**PA 38:1**

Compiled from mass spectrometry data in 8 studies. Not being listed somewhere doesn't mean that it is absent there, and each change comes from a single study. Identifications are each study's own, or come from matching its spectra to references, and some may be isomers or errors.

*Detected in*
* sciatic nerve (Mus musculus): 3 studies
* liver (Mus musculus): 2 studies
* blood plasma (Mus musculus): 1 study
* kidney (Mus musculus): 1 study
* retina (Mus musculus): 1 study
* dorsal root ganglion (Mus musculus): 1 study
* cerebral cortex (Mus musculus): 1 study
* entorhinal cortex (Mus musculus): 1 study
* primary visual cortex (Mus musculus): 1 study
* Neuro2A cells (Mus musculus): 1 study

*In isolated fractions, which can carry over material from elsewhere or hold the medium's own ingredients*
* RAW264.7 cells, plasma membrane (Mus musculus): 1 study